**Human mid-gestation amniotic fluid proteome: male versus female fetus**

Amniotic fluid was collected by amniocentesis at 16–18 weeks of gestation and cleared of cells. Pregnancies carrying male fetuses were compared with those carrying female fetuses. The fluid mixes proteins from maternal blood with those from the fetus, fetal membranes and decidua. Proteins were measured without labels by data-independent acquisition mass spectrometry.

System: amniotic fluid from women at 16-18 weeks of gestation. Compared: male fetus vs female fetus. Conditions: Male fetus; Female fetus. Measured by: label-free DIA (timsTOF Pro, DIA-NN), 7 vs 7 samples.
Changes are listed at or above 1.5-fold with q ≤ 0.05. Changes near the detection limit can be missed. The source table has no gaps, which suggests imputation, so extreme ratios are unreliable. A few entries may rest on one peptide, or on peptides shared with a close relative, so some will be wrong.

Of 1709 proteins compared, none was higher and 1 lower in “Male fetus” than in “Female fetus”.

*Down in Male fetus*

| gene name | description | fold |
| --- | --- | --- |
| PSMD5 | 26S proteasome non-ATPase regulatory subunit 5 | 3.5× |

PSMD5, a chaperone that helps assemble the proteasome, is lower in fluid from male pregnancies. It is encoded on an autosome and has no obvious link to sex, so it is best treated as a tentative finding.